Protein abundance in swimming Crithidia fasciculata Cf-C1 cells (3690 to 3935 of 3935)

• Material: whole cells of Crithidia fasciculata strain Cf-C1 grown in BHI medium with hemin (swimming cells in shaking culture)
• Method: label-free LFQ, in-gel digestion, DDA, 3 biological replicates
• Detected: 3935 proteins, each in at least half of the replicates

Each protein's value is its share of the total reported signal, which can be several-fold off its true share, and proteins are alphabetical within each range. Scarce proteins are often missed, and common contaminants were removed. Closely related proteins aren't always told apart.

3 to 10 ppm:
Gene name	Protein
CFAC1_020013200	Ankyrin repeats (many copies)/Ankyrin repeats (3 copies)/Ankyrin repeat, putative
CFAC1_030019900	chloride channel protein, putative
CFAC1_050012300	DNA-damage inducible protein DDI1-like protein
CFAC1_070013400	hypothetical protein, conserved
CFAC1_090015700	hypothetical protein, conserved
CFAC1_090022200	NUC130/3NT domain/SDA1, putative
CFAC1_120016400	Iron-sulfur assembly protein 1, putative
CFAC1_130009600	Optic atrophy 3 protein (OPA3), putative
CFAC1_150020600	SnoaL-like domain containing protein, putative
CFAC1_150023100	hypothetical protein, conserved
CFAC1_160027800	BTB/POZ domain containing protein, putative
CFAC1_220009000	hypothetical protein, conserved
CFAC1_220009900	hypothetical protein, conserved
CFAC1_230024200	hypothetical protein, conserved
CFAC1_240029300	hypothetical protein, conserved
CFAC1_240045000	SET domain containing protein, putative
CFAC1_250031300	dolichyl-P-Man:GDP-Man5GlcNAc2-PP-dolichyl alpha-1,3-mannosyltransferase, putative
CFAC1_250047000	SET domain containing protein, putative
CFAC1_260037600	Hsp33 protein, putative
CFAC1_280045900	Glycosyl hydrolases family 31, putative
CFAC1_300096300	hypothetical protein, conserved

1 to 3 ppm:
Gene	Name
CFAC1_010014200	Leucine Rich repeat, putative
CFAC1_020019500	hypothetical protein, conserved
CFAC1_030010900	ADP-ribosylation factor, putative
CFAC1_030018400	hypothetical protein, conserved
CFAC1_040007400	guanosine diphosphatase, putative
CFAC1_040008500	hypothetical protein, conserved
CFAC1_050005200	hypothetical protein, conserved
CFAC1_050009100	Dyggve-Melchior-Clausen syndrome protein, putative
CFAC1_050011700	pre-mRNA processing factor 3 (PRP3)/Protein of unknown function (DUF1115), putative
CFAC1_050015300	Putative zinc finger in N-recognin (UBR box), putative
CFAC1_060006300	Met-10+ like-protein, putative
CFAC1_060011700	hypothetical protein, conserved
CFAC1_060018100	hypothetical protein, conserved
CFAC1_070013500	hypothetical protein, conserved
CFAC1_080010400	hypothetical protein, conserved
CFAC1_080012900	adp/ATP carrier-like protein
CFAC1_080014100	hypothetical protein, conserved
CFAC1_090012500	Acyl CoA binding protein, putative
CFAC1_090013300	GRAM domain containing protein, putative
CFAC1_090014600	hypothetical protein, conserved
CFAC1_100020100	phosphate transporter, putative
CFAC1_100022700	RNA binding protein, putative
CFAC1_100027000	hypothetical protein
CFAC1_110005600	j-binding protein, putative
CFAC1_110008700	hypothetical protein, conserved
CFAC1_110012300	mRNA capping enzyme, beta chain, putative
CFAC1_110020800	hypothetical protein, conserved
CFAC1_110028200	Vacuolar 14 Fab1-binding region/Vacuolar protein 14 C-terminal Fig4p binding, putative
CFAC1_120018500	Protein of unknown function (DUF3184), putative
CFAC1_120019000	Protein of unknown function (DUF3184), putative
CFAC1_120027600	hypothetical protein, conserved
CFAC1_120028200	WD domain, G-beta repeat, putative
CFAC1_130008500	NADH-cytochrome b5 reductase-like protein
CFAC1_130014300	ABC transporter, putative
CFAC1_130021700	RecF/RecN/SMC N terminal domain/SMC proteins Flexible Hinge Domain, putative
CFAC1_130022300	hypothetical protein, conserved
CFAC1_140010100	GPI-anchor transamidase subunit 8 (GPI8), putative
CFAC1_140011900	serine carboxypeptidase (CBP1), putative
CFAC1_140012900	hypothetical protein, conserved
CFAC1_140016200	hypothetical protein, conserved
CFAC1_140021100	hypothetical protein, conserved
CFAC1_150007500	Leucine rich repeat, ribonuclease inhibitor type, putative
CFAC1_150011000	hypothetical protein, conserved
CFAC1_150014000	5-3 exonuclease XRNC, putative
CFAC1_150014700	poly(A)-specific ribonuclease PARN, putative
CFAC1_150022400	hypothetical protein, conserved
CFAC1_150033300	Major Facilitator Superfamily, putative
CFAC1_160013700	protein kinase, putative
CFAC1_160014800	ubiquitin-conjugating enzyme E2, putative
CFAC1_160024900	GDP-mannose 4,6 dehydratase, putative
CFAC1_160028700	phosphatidylinositol-4-phosphate 5-kinase, putative
CFAC1_160029900	Paraquat-inducible protein A, putative
CFAC1_170010700	Vesicle-trafficking protein SEC22, putative
CFAC1_170016000	Vacuolar protein sorting protein 36 Vps36/EAP30/Vps36 family, putative
CFAC1_170027600	pumillio protein 9, putative
CFAC1_170028800	hypothetical protein, conserved
CFAC1_180008800	Enkuring domain-containig protein
CFAC1_180010400	Cell cycle checkpoint protein RAD1-like, putative
CFAC1_180014600	Tubulin/FtsZ family, putative
CFAC1_180022800	hypothetical protein, conserved
CFAC1_180026700	hypothetical protein, conserved
CFAC1_190007550	hypothetical protein
CFAC1_190019300	hypothetical protein, conserved
CFAC1_190021300	kinetoplast polyadenylation/uridylation factor 2, putative
CFAC1_190022000	pentatricopeptide repeat domain containing protein, putative
CFAC1_190022300	PTHB1 N-terminus/PTHB1 C-terminus, putative
CFAC1_190024300	hypothetical protein, conserved
CFAC1_190030400	Cation efflux family, putative
CFAC1_200005900	adaptor complex protein (AP) 3 delta subunit 1, putative
CFAC1_200008000	ubiquitin-activating enzyme-like protein
CFAC1_200016300	hypothetical protein, conserved
CFAC1_200020100	RNA polymerase Rpc34 subunit, putative
CFAC1_200030200	hypothetical protein, conserved
CFAC1_200031300	hypothetical protein, conserved
CFAC1_210006900	hypothetical protein, conserved
CFAC1_210007100	transcription elongation factor, putative
CFAC1_210017600	dynein arm light chain, putative
CFAC1_210024200	oxidoreductase-like protein
CFAC1_210027300	hypothetical protein, conserved
CFAC1_210031000	acyl-CoA oxidase, putative
CFAC1_210034600	Dpy-30 motif containing protein, putative
CFAC1_210039400	hypothetical protein, conserved
CFAC1_210040400	hypothetical protein, conserved
CFAC1_210040700	hypothetical protein, conserved
CFAC1_210043500	hypothetical protein, conserved
CFAC1_210043800	hypothetical protein, conserved
CFAC1_210044100	hypothetical protein, conserved
CFAC1_220009500	Dual specificity phosphatase, catalytic domain containing protein, putative
CFAC1_220011200	hypothetical protein, conserved
CFAC1_220032700	mitogen-activated protein kinase kinase 2
CFAC1_220035900	Calcium-activated chloride channel, putative
CFAC1_220042900	Sin-like protein conserved region containing protein, putative
CFAC1_220044800	hypothetical protein
CFAC1_230009200	hypothetical protein, conserved
CFAC1_230010600	DnaJ domain/Zinc-finger double-stranded RNA-binding, putative
CFAC1_230010800	hypothetical protein, conserved
CFAC1_230011800	RNA triphosphatase, putative
CFAC1_230016000	LSM domain containing protein, putative
CFAC1_230017200	WD40 repeats, putative
CFAC1_230021100	Lissencephaly type-1-like homology motif containing protein, putative
CFAC1_230027100	glycosyl hydrolase-like protein
CFAC1_230032200	hypothetical protein, conserved
CFAC1_230033500	WD domain, G-beta repeat, putative
CFAC1_230042100	Region in Clathrin and VPS/Vacuolar sorting protein 39 domain 2, putative
CFAC1_230050800	hypothetical protein, conserved
CFAC1_240016800	kinesin, putative
CFAC1_240020200	MORN repeat, putative
CFAC1_240029000	Ankyrin repeats (3 copies), putative
CFAC1_240029400	hypothetical protein, conserved
CFAC1_240030200	Sperm-tail PG-rich repeat, putative
CFAC1_240034000	NADH-dependent fumarate reductase-like protein
CFAC1_240036700	hypothetical protein, conserved
CFAC1_240040700	Major Facilitator Superfamily, putative
CFAC1_250008100	hypothetical protein, conserved
CFAC1_250012400	U2 small nuclear ribonucleoprotein 16.5K, putative
CFAC1_250018900	nucleoplasmin-like protein (NLP), putative
CFAC1_250020700	protein phosphatase 2C, putative
CFAC1_250027600	hypothetical protein, conserved
CFAC1_250037900	DEAD/DEAH box helicase, putative
CFAC1_250045100	Glutathione S-transferase, C-terminal domain containing protein, putative
CFAC1_250048500	hypothetical protein, conserved
CFAC1_250051500	Galactose oxidase, central domain containing protein, putative
CFAC1_260010100	Peptidase C19, ubiquitin carboxyl-terminal hydrolase, putative
CFAC1_260017900	cyclophilin 9, putative
CFAC1_260018800	hypothetical protein
CFAC1_260027000	hypothetical protein, conserved
CFAC1_260039500	hypothetical protein
CFAC1_260043700	ATPases associated with a variety of cellular activities, putative
CFAC1_260047600	hypothetical protein
CFAC1_260050600	hypothetical protein, conserved
CFAC1_260058800	hypothetical protein, conserved
CFAC1_270006200	ferrochelatase-like protein
CFAC1_270011000	CRAL/TRIO domain containing protein, putative
CFAC1_270013100	hypothetical protein, conserved
CFAC1_270014500	amino acid transporter aATP11, putative
CFAC1_270014900	hypothetical protein, conserved
CFAC1_270015000	mitochondrial RNA binding complex 1 subunit, putative
CFAC1_270023700	Arrestin (or S-antigen), N-terminal domain containing protein, putative
CFAC1_270047500	GP63, leishmanolysin
CFAC1_270049200	PIN domain containing protein, putative
CFAC1_270064900	Region in Clathrin and VPS, putative
CFAC1_280016400	WD domain, G-beta repeat, putative
CFAC1_280017800	hypothetical protein, conserved
CFAC1_280018900	hypothetical protein, conserved
CFAC1_280019000	SKP1-like protein
CFAC1_280020900	hypothetical protein, conserved
CFAC1_280022300	hypothetical protein, conserved
CFAC1_280023100	Major Facilitator Superfamily, putative
CFAC1_280029000	Major Facilitator Superfamily, putative
CFAC1_280030700	hypothetical protein, conserved
CFAC1_280035600	oxidoreductase, putative
CFAC1_280036900	Protein of unknown function (DUF3595), putative
CFAC1_280038500	Small acidic protein family, putative
CFAC1_280041300	Protein of unknown function (DUF498/DUF598), putative
CFAC1_280062700	hypothetical protein, conserved
CFAC1_280063500	hypothetical protein, conserved
CFAC1_280063700	RNA helicase, putative
CFAC1_280067900	Stage V sporulation protein family, putative
CFAC1_280068300	hypothetical protein, conserved
CFAC1_280070300	hypothetical protein, conserved
CFAC1_280073500	hypothetical protein, conserved
CFAC1_280073900	mitogen-activated protein kinase
CFAC1_280077300	hypothetical protein, conserved
CFAC1_290007700	silent information regulator 2, putative
CFAC1_290009700	RET2, RNA editing complex MP57
CFAC1_290010700	DNA polymerase sigma-like protein
CFAC1_290016300	hypothetical protein, conserved
CFAC1_290028100	hypothetical protein, conserved
CFAC1_290032300	hypothetical protein, conserved
CFAC1_290032900	WD domain, G-beta repeat, putative
CFAC1_290037200	hypothetical protein, conserved
CFAC1_290038400	hypothetical protein, conserved
CFAC1_290046900	R3H-associated N-terminal domain containing protein, putative
CFAC1_290047000	hypothetical protein, conserved
CFAC1_290049300	hypothetical protein, conserved
CFAC1_290059500	hypothetical protein, conserved
CFAC1_290061700	aminophospholipid translocase, putative
CFAC1_290068200	actin-like protein, putative
CFAC1_290070700	hypothetical protein
CFAC1_290071400	hypothetical protein, conserved
CFAC1_290073900	Ankyrin repeat/Ankyrin repeats (3 copies), putative
CFAC1_300005600	hypothetical protein, conserved
CFAC1_300009400	hypothetical protein, conserved
CFAC1_300027000	hydrolase, alpha/beta fold family, putative
CFAC1_300028300	differentiation inhibitory kinase, putative
CFAC1_300028500	hypothetical protein, conserved
CFAC1_300030000	hypothetical protein, conserved
CFAC1_300030700	Putative methyltransferase, putative
CFAC1_300033000	Elongation factor G 2, mitochondrial, putative
CFAC1_300034900	Glycerophosphoryl diester phosphodiesterase family, putative
CFAC1_300039500	Cactus-binding C-terminus of cactin protein, putative
CFAC1_300039900	subtilisin-like serine peptidase
CFAC1_300042500	leucine-rich repeat protein, putative
CFAC1_300045500	hypothetical protein, conserved
CFAC1_300050100	Methyltransferase TYW3, putative
CFAC1_300056300	Leucine Rich repeat, putative
CFAC1_300062600	DTW domain containing protein, putative
CFAC1_300064500	UBX domain containing protein, putative
CFAC1_300073600	ubiquitin-protein ligase, putative
CFAC1_300076200	hypothetical protein, conserved
CFAC1_300077200	transporter-like protein
CFAC1_300083600	transport protein particle (TRAPP) subunit, putative
CFAC1_300094900	PGAP1-like protein, putative
CFAC1_300102200	hypothetical protein, conserved

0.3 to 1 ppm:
Gene name	Protein
CFAC1_040010200	folate/biopterin transporter, putative
CFAC1_060016600	hypothetical protein
CFAC1_080021800	lipoate-protein ligase-like
CFAC1_090011900	ATPase family associated with various cellular activities (AAA), putative
CFAC1_090012000	hypothetical protein, conserved
CFAC1_110007200	carboxypeptidase, putative
CFAC1_190029400	hypothetical protein, conserved
CFAC1_200034300	hypothetical protein, conserved
CFAC1_210017000	hypothetical protein, conserved
CFAC1_220040700	Dynein light chain Tctex-type, putative
CFAC1_250026000	STAG domain containing protein, putative
CFAC1_250043400	hypothetical protein, conserved
CFAC1_250052900	hypothetical protein, conserved
CFAC1_260045600	Uncharacterised ACR, YagE family COG1723, putative
CFAC1_270061300	hypothetical protein
CFAC1_280022000	hypothetical protein, conserved
CFAC1_290024400	farnesyltransferase beta subunit
CFAC1_290050600	dual specificity protein phosphatase, putative
CFAC1_300027300	Kelch motif containing protein, putative
CFAC1_300097200	hypothetical protein, conserved
CFAC1_300097900	hypothetical protein, conserved